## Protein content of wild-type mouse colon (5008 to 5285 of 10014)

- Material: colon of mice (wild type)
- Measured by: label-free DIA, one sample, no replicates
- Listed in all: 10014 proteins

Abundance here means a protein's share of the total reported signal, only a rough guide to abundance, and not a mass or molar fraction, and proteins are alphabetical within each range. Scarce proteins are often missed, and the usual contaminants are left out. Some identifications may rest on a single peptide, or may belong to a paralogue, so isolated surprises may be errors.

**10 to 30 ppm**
1-aminocyclopropane-1-carboxylate synthase-like protein 1 (Accs) [A2AIG8]; Angiotensin-converting enzyme (Ace) [P09470]; Actin, cytoplasmic 2 (Actg1) [P63260]; N-acyl-aromatic-L-amino acid amidohydrolase (carboxylate-forming) (Acy3) [Q91XE4]; Disintegrin and metalloproteinase domain-containing protein 15 (Adam15) [O88839]; Adhesion G-protein coupled receptor G7 (Adgrg7) [Q8BM96]; Acireductone dioxygenase (Adi1) [Q99JT9]; Adiponectin (Adipoq) [Q60994]; 1-acyl-sn-glycerol-3-phosphate acyltransferase epsilon (Agpat5) [Q9D1E8]; Activator of 90 kDa heat shock protein ATPase homolog 2 (Ahsa2) [Q8N9S3]; Ferroptosis suppressor protein 1 (Aifm2) [Q8BUE4]; Amphiphysin (Amph) [Q7TQF7]; Anaphase-promoting complex subunit 7 (Anapc7) [Q9WVM3]; Ankyrin-2 (Ank2) [Q8C8R3]; Ankyrin repeat domain-containing protein 11 (Ankrd11) [E9Q4F7]; Anoctamin-1 (Ano1) [Q8BHY3]; AP-4 complex subunit sigma-1 (Ap4s1) [Q9WVL1]; Brefeldin A-inhibited guanine nucleotide-exchange protein 2 (Arfgef2) [A2A5R2]; Rho GTPase-activating protein 12 (Arhgap12) [Q8C0D4]; Rho GTPase-activating protein 30 (Arhgap30) [Q640N3]; Rho guanine nucleotide exchange factor 12 (Arhgef12) [Q8R4H2]; ADP-ribosylation factor-like protein 6 (Arl6) [O88848]; Ankyrin repeat and SOCS box protein 6 (Asb6) [Q91ZU1]; Histone chaperone ASF1A (Asf1a) [Q9CQE6].
Ataxin-3 (Atxn3) [Q9CVD2]; Cell death regulator Aven (Aven) [Q9D9K3]; Beta-1,4-galactosyltransferase 4 (B4galt4) [Q9JJ04]; BAR/IMD domain-containing adapter protein 2-like 2 (Baiap2l2) [Q80Y61]; Biogenesis of lysosome-related organelles complex 1 subunit 1 (Bloc1s1) [O55102]; Bisphosphoglycerate mutase (Bpgm) [P15327]; Bromodomain-containing protein 3 (Brd3) [Q8K2F0]; UPF0688 protein C1orf174 homolog (C1orf174) [Q80WR5]; Complement C1s-1 subcomponent (C1s1) [Q8CG14]; Carbonyl reductase [NADPH] 2 (Cbr2) [P08074]; Coiled-coil domain-containing protein 102A (Ccdc102a) [Q3TMW1]; Coiled-coil domain-containing protein 22 (Ccdc22) [Q9JIG7]; Macrosialin (Cd68) [P31996]; Complement component C1q receptor (Cd93) [O89103]; Cdc42 effector protein 5 (Cdc42ep5) [Q9Z0X0]; CCAAT/enhancer-binding protein beta (Cebpb) [P28033]; Cilia- and flagella-associated protein 184 (Cfap184) [Q9CR92]; Cilia- and flagella-associated protein 298 (Cfap298) [Q8BL95]; MICOS complex subunit Mic25 (Chchd6) [Q91VN4]; Choline kinase alpha (Chka) [O54804]; Chromosome transmission fidelity protein 18 homolog (Chtf18) [Q8BIW9]; Cytosolic iron-sulfur assembly component 2B (Ciao2b) [Q9D187]; Chloride channel CLIC-like protein 1 (Clcc1) [Q99LI2]; Chloride intracellular channel protein 5 (Clic5) [Q8BXK9].
Protein cornichon homolog 1 (Cnih1) [O35372]; COMM domain-containing protein 8 (Commd8) [Q9CZG3]; COP9 signalosome complex subunit 7b (Cops7b) [Q8BV13]; Cytochrome c oxidase copper chaperone (Cox17) [P56394]; Cytokine receptor-like factor 3 (Crlf3) [Q9Z2L7]; Alpha-crystallin B chain (Cryab) [P23927]; Beta/gamma crystallin domain-containing protein 3 (Crybg3) [Q80W49]; Cytoplasmic tRNA 2-thiolation protein 2 (Ctu2) [Q3U308]; Copper homeostasis protein cutC homolog (Cutc) [Q9D8X1]; CXXC-type zinc finger protein 1 (Cxxc1) [Q9CWW7]; NADPH oxidase 2 (Cybb) [Q61093]; Cytohesin-2 (Cyth2) [P63034]; ATP-dependent DNA helicase DDX31 (Ddx31) [Q6NZQ2]; Probable ATP-dependent RNA helicase DDX49 (Ddx49) [Q4FZF3]; ATP-dependent RNA helicase DDX51 (Ddx51) [Q6P9R1]; Sphingolipid delta(4)-desaturase/C4-monooxygenase DES2 (Degs2) [Q8R2F2]; DnaJ homolog subfamily B member 14 (Dnajb14) [Q149L6]; DnaJ homolog subfamily C member 24 (Dnajc24) [Q91ZF0]; DnaJ homolog subfamily C member 25 (Dnajc25) [A2ALW5]; Dynamin-3 (Dnm3) [Q8BZ98]; UDP-N-acetylglucosamine--dolichyl-phosphate N-acetylglucosaminephosphotransferase (Dpagt1) [P42867]; Protein DPCD (Dpcd) [Q8BPA8]; Zinc finger protein ubi-d4 (Dpf2) [Q61103]; Dipeptidyl peptidase 4 (Dpp4) [P28843].
Dymeclin (Dym) [Q8CHY3]; Receptor-binding cancer antigen expressed on SiSo cells (Ebag9) [Q9D0V7]; EMILIN-1 (Emilin1) [Q99K41]; Ectopic P granules protein 5 homolog (Epg5) [Q80TA9]; Ena/VASP-like protein (Evl) [P70429]; Exonuclease 3'-5' domain-containing protein 2 (Exd2) [Q8VEG4]; Oxaloacetate tautomerase Fahd2a, mitochondrial (Fahd2a) [Q3TC72]; Protein FAM110C (Fam110c) [Q8VE94]; Uncharacterized protein FAM241A (Fam241a) [Q9CZL2]; Protein FAM32A (Fam32a) [Q9CR80]; Protein FAM76A (Fam76a) [Q922G2]; Protein FAM83G (Fam83g) [Q5SWY7]; Protein FAM98A (Fam98a) [Q3TJZ6]; Fibulin-2 (Fbln2) [P37889]; Fibrillin-1 (Fbn1) [Q61554]; Fructose-1,6-bisphosphatase 1 (Fbp1) [Q9QXD6]; F-box/LRR-repeat protein 6 (Fbxl6) [Q9QXW0]; FHF complex subunit HOOK-interacting protein 1B (Fhip1b) [Q3U2I3]; Bis(5'-adenosyl)-triphosphatase (Fhit) [O89106]; Peptidyl-prolyl cis-trans isomerase FKBP7 (Fkbp7) [O54998]; Alpha-(1,3)-fucosyltransferase 4 (Fut4) [Q11127]; Globoside alpha-1,3-N-acetylgalactosaminyltransferase 1 (Gbgt1) [Q8VI38]; Gem-associated protein 5 (Gemin5) [Q8BX17]; Guided entry of tail-anchored proteins factor 1 (Get1) [Q8K0D7].
ARF GTPase-activating protein GIT2 (Git2) [Q9JLQ2]; Alpha-galactosidase A (Gla) [P51569]; Guanine nucleotide-binding protein G(i) subunit alpha-1 (Gnai1) [B2RSH2]; Golgin subfamily A member 5 (Golga5) [Q9QYE6]; Protein GOLM2 (Golm2) [Q6P2L7]; GRIP1-associated protein 1 (Gripap1) [Q8VD04]; Metabotropic glutamate receptor 1 (Grm1) [P97772]; Progranulin (Grn) [P28798]; Growth hormone-regulated TBC protein 1 (Grtp1) [Q9D3N8]; Guanylyl cyclase C (Gucy2c) [Q3UWA6]; Glucoside xylosyltransferase 1 (Gxylt1) [Q3UHH8]; H-2 class I histocompatibility antigen, Q7 alpha chain (H2-Q7) [P14429]; H-2 class I histocompatibility antigen, TLA(B) alpha chain (H2-T3) [P14432]; E3 ubiquitin-protein ligase HACE1 (Hace1) [Q3U0D9]; Protein deacetylase HDAC6 (Hdac6) [Q9Z2V5]; E3 ubiquitin-protein ligase HECTD1 (Hectd1) [Q69ZR2]; Homocysteine-responsive endoplasmic reticulum-resident ubiquitin-like domain member 1 protein (Herpud1) [Q9JJK5]; Adenosine 5'-monophosphoramidase HINT3 (Hint3) [Q9CPS6]; Hexokinase-3 (Hk3) [Q3TRM8]; Heat shock 70 kDa protein 12A (Hspa12a) [Q8K0U4]; HSPB1-associated protein 1 (Hspbap1) [Q8BK58]; Iron-sulfur cluster assembly factor IBA57, mitochondrial (Iba57) [Q8CAK1]; Islet cell autoantigen 1 (Ica1) [P97411]; Insulin-like growth factor-binding protein 5 (Igfbp5) [Q07079].
Interleukin-6 receptor subunit alpha (Il6ra) [P22272]; Immunoglobulin-like domain-containing receptor 1 (Ildr1) [Q8CBR1]; INO80 complex subunit D (Ino80d) [Q66JY2]; Integrator complex subunit 14 (Ints14) [Q8R3P6]; Integrin beta-5 (Itgb5) [O70309]; KAT8 regulatory NSL complex subunit 3 (Kansl3) [A2RSY1]; Cysteine-rich protein 2-binding protein (Kat14) [Q8CID0]; BTB/POZ domain-containing adapter for CUL3-mediated RhoA degradation protein 3 (Kctd10) [Q922M3]; Kynurenine--oxoglutarate transaminase 1 (Kyat1) [Q8BTY1]; Laminin subunit beta-2 (Lamb2) [Q61292]; La-related protein 6 (Larp6) [Q8BN59]; Hormone-sensitive lipase (Lipe) [P54310]; Lysophosphatidic acid receptor 1 (Lpar1) [P61793]; Lysophospholipid acyltransferase LPCAT4 (Lpcat4) [Q6NVG1]; Lipoprotein lipase (Lpl) [P11152]; Low-density lipoprotein receptor-related protein 1B (Lrp1b) [Q9JI18]; Protein LTV1 homolog (Ltv1) [Q6NSQ7]; Lymphocyte antigen 6C2 (Ly6c2) [P0CW03]; Acyl-protein thioesterase 2 (Lypla2) [Q9WTL7]; Beta-mannosidase (Manba) [Q8K2I4]; Dual specificity mitogen-activated protein kinase kinase 6 (Map2k6) [P70236]; Mitogen-activated protein kinase kinase kinase 20 (Map3k20) [Q9ESL4]; Microcephalin (Mcph1) [Q7TT79]; Mast cell protease 2 (Mcpt2) [P15119].
Probable E3 ubiquitin-protein ligase MID2 (Mid2) [Q9QUS6]; Mitochondrial dynamics protein MID49 (Mief2) [Q5NCS9]; Muskelin (Mkln1) [O89050]; Putative helicase MOV-10 (Mov10) [P23249]; Macrophage-expressed gene 1 protein (Mpeg1) [A1L314]; Mitochondrial inner membrane protein Mpv17 (Mpv17) [P19258]; Large ribosomal subunit protein mL40 (Mrpl40) [Q9Z2Q5]; Large ribosomal subunit protein mL55 (Mrpl55) [Q9CZ83]; Phosphatidylinositol-3-phosphate phosphatase MTMR7 (Mtmr7) [Q9Z2C9]; Unconventional myosin-Va (Myo5a) [Q99104]; N-acetylated-alpha-linked acidic dipeptidase 2 (Naalad2) [Q9CZR2]; Asparaginyl-tRNA synthetase (Nars2) [Q8BGV0]; Condensin-2 complex subunit D3 (Ncapd3) [Q6ZQK0]; Nuclear cap-binding protein subunit 2 (Ncbp2) [Q9CQ49]; Nuclear receptor coactivator 6 (Ncoa6) [Q9JL19]; Nuclear factor of activated T-cells, cytoplasmic 4 (Nfatc4) [Q8K120]; Nuclear factor NF-kappa-B p100 subunit (Nfkb2) [Q9WTK5]; Nipped-B-like protein (Nipbl) [Q6KCD5]; NF-kappa-B inhibitor-interacting Ras-like protein 2 (Nkiras2) [Q9CR56]; 60S ribosomal export protein NMD3 (Nmd3) [Q99L48]; U3 small nucleolar RNA-associated protein NOL7 (Nol7) [Q9D7Z3]; Polynucleotide 5'-hydroxyl-kinase NOL9 (Nol9) [Q3TZX8]; NADPH oxidase 1 (Nox1) [Q8CIZ9]; Protein N-terminal asparagine amidohydrolase (Ntan1) [Q64311].
Protein N-terminal glutamine amidohydrolase (Ntaq1) [Q80WB5]; Kinetochore protein Nuf2 (Nuf2) [Q99P69]; Nucleoporin p58/p45 (Nup58) [Q8R332]; Nuclear valosin-containing protein-like (Nvl) [Q9DBY8]; NXPE family member 2 (Nxpe2) [Q3U095]; ORM1-like protein 3 (Ormdl3) [Q9CPZ6]; Prolyl 4-hydroxylase subunit alpha-2 (P4ha2) [Q60716]; Protein kinase C and casein kinase II substrate protein 3 (Pacsin3) [Q99JB8]; Poly(ADP-ribose) glycohydrolase (Parg) [O88622]; Poly(rC)-binding protein 3 (Pcbp3) [P57722]; Platelet endothelial cell adhesion molecule (Pecam1) [Q08481]; Peroxisomal trans-2-enoyl-CoA reductase (Pecr) [Q99MZ7]; Peroxisomal membrane protein 11B (Pex11b) [Q9Z210]; Peroxisomal ATPase PEX6 (Pex6) [Q99LC9]; 5-phosphohydroxy-L-lysine phospho-lyase (Phykpl) [Q8R1K4]; Pleckstrin homology domain-containing family H member 1 (Plekhh1) [Q80TI1]; Polyisoprenoid diphosphate/phosphate phosphohydrolase PLPP6 (Plpp6) [Q9D4F2]; Popeye domain-containing protein 2 (Popdc2) [Q9ES82]; POU domain, class 2, transcription factor 1 (Pou2f1) [P25425]; Phosphopantothenoylcysteine decarboxylase (Ppcdc) [Q8BZB2]; Protoporphyrinogen oxidase (Ppox) [P51175]; Protein regulator of cytokinesis 1 (Prc1) [Q99K43]; 5'-AMP-activated protein kinase subunit gamma-2 (Prkag2) [Q91WG5]; Pre-mRNA-splicing factor 18 (Prpf18) [Q8BM39].
Proline-rich protein 3 (Prr3) [Q811B5]; Paraspeckle component 1 (Pspc1) [Q8R326]; Phosphatidylserine synthase 2 (Ptdss2) [Q9Z1X2]; Tyrosine-protein phosphatase non-receptor type 12 (Ptpn12) [P35831]; Ras-related protein Rab-12 (Rab12) [P35283]; Rab GTPase-binding effector protein 1 (Rabep1) [O35551]; Ras-interacting protein 1 (Rasip1) [Q3U0S6]; Ras association domain-containing protein 2 (Rassf2) [Q8BMS9]; E3 ubiquitin-protein ligase RBBP6 (Rbbp6) [P97868]; RNA-binding protein 5 (Rbm5) [Q91YE7]; Retroelement silencing factor 1 (Resf1) [Q5DTW7]; Ras and Rab interactor 3 (Rin3) [P59729]; Serine/threonine-protein kinase RIO1 (Riok1) [Q922Q2]; E3 ubiquitin-protein ligase RNF181 (Rnf181) [Q9CY62]; E3 ubiquitin-protein ligase RNF31 (Rnf31) [Q924T7]; Tyrosine-protein kinase transmembrane receptor ROR2 (Ror2) [Q9Z138]; Ribonuclease P protein subunit p38 (Rpp38) [Q80UU2]; Regulation of nuclear pre-mRNA domain-containing protein 2 (Rprd2) [Q6NXI6]; Ribosomal protein S6 kinase beta-1 (Rps6kb1) [Q8BSK8]; Ribosomal protein S6 kinase beta-2 (Rps6kb2) [Q9Z1M4]; Sacsin (Sacs) [Q9JLC8]; Protein SCAI (Scai) [Q8C8N2]; Protein-associating with the carboxyl-terminal domain of ezrin (Scyl3) [Q9DBQ7]; Syndecan-1 (Sdc1) [P18828].
Phosphatidylcholine:ceramide cholinephosphotransferase 1 (Sgms1) [Q8VCQ6]; Endophilin-A1 (Sh3gl2) [Q62420]; SH3 domain-containing kinase-binding protein 1 (Sh3kbp1) [Q8R550]; Protein SHQ1 homolog (Shq1) [Q7TMX5]; Solute carrier family 15 member 4 (Slc15a4) [Q91W98]; Long-chain fatty acid transport protein 1 (Slc27a1) [Q60714]; Solute carrier family 35 member F6 (Slc35f6) [Q8VE96]; Probable RNA polymerase II nuclear localization protein SLC7A6OS (Slc7a6os) [Q7TPE5]; Pre-mRNA-splicing factor SLU7 (Slu7) [Q8BHJ9]; Synaptosomal-associated protein 25 (Snap25) [P60879]; Sorting nexin-4 (Snx4) [Q91YJ2]; Sterol O-acyltransferase 1 (Soat1) [Q61263]; Suppressor of cytokine signaling 6 (Socs6) [Q9JLY0]; Sp110 nuclear body protein (Sp110) [Q8BVK9]; Maspardin (Spg21) [Q9CQC8]; Serine protease inhibitor Kazal-type 1 (Spink1) [P09036]; Kunitz-type protease inhibitor 1 (Spint1) [Q9R097]; S1 RNA-binding domain-containing protein 1 (Srbd1) [Q497V5]; Polyprenal reductase (Srd5a3) [Q9WUP4]; SLIT-ROBO Rho GTPase-activating protein 2 (Srgap2) [Q91Z67]; StAR-related lipid transfer protein 3 (Stard3) [Q61542]; CST complex subunit STN1 (Stn1) [Q8K2X3]; Syntaxin-1B (Stx1b) [P61264]; Serine/threonine-protein kinase TAO1 (Taok1) [Q5F2E8].
Serine/threonine-protein kinase TBK1 (Tbk1) [Q9WUN2]; Ribosome quality control complex subunit TCF25 (Tcf25) [Q8R3L2]; Testis-expressed protein 30 (Tex30) [Q3TUU5]; Transforming growth factor beta-1 proprotein (Tgfb1) [P04202]; Translation machinery-associated protein 16 (Tma16) [Q9CR02]; Transmembrane protein 115 (Tmem115) [Q9WUH1]; Transmembrane protein 143 (Tmem143) [Q8VD26]; Transmembrane protein 168 (Tmem168) [Q91VX9]; Mechanosensitive cation channel TMEM63A (Tmem63a) [Q91YT8]; Transmembrane protein 70, mitochondrial (Tmem70) [Q921N7]; Tropomodulin-2 (Tmod2) [Q9JKK7]; Tumor necrosis factor receptor superfamily member 14 (Tnfrsf14) [Q80WM9]; Trafficking protein particle complex subunit 1 (Trappc1) [Q5NCF2]; Trafficking protein particle complex subunit 9 (Trappc9) [Q3U0M1]; Tripartite motif-containing protein 14 (Trim14) [Q8BVW3]; tRNA (guanine(10)-N(2))-methyltransferase TRMT11 (Trmt11) [Q9CWH5]; tRNA-splicing endonuclease subunit Sen15 (Tsen15) [Q8R3W5]; Translocator protein (Tspo) [P50637]; Alpha-tocopherol transfer protein-like (Ttpal) [Q9D3D0]; Gamma-tubulin complex component 2 (Tubgcp2) [Q921G8]; Dolichyl-diphosphooligosaccharide--protein glycosyltransferase subunit TUSC3 (Tusc3) [Q8BTV1]; Ubiquitin-associated domain-containing protein 2 (Ubac2) [Q8R1K1]; Ubiquitin-associated protein 1 (Ubap1) [Q8BH48]; U3 small nucleolar RNA-associated protein 25 homolog (Utp25) [Q8BTT6].
Vacuolar ATPase assembly protein VMA12 (Vma12) [Q5SYH2]; Vacuolar protein sorting-associated protein 16 homolog (Vps16) [Q920Q4]; Vacuolar protein sorting-associated protein 4A (Vps4a) [Q8VEJ9]; Wings apart-like protein homolog (Wapl) [Q65Z40]; Tryptophan--tRNA ligase, mitochondrial (Wars2) [Q9CYK1]; WD repeat-containing protein 26 (Wdr26) [Q8C6G8]; pre-mRNA 3' end processing protein WDR33 (Wdr33) [Q8K4P0]; WD repeat-containing protein 43 (Wdr43) [Q6ZQL4]; WD repeat-containing protein 7 (Wdr7) [Q920I9]; WD repeat-containing protein 70 (Wdr70) [Q3TWF6]; WD repeat-containing protein 75 (Wdr75) [Q3U821]; WD repeat domain phosphoinositide-interacting protein 2 (Wipi2) [Q80W47]; Exportin-6 (Xpo6) [Q924Z6]; ZZ-type zinc finger-containing protein 3 (Zzz3) [Q6KAQ7].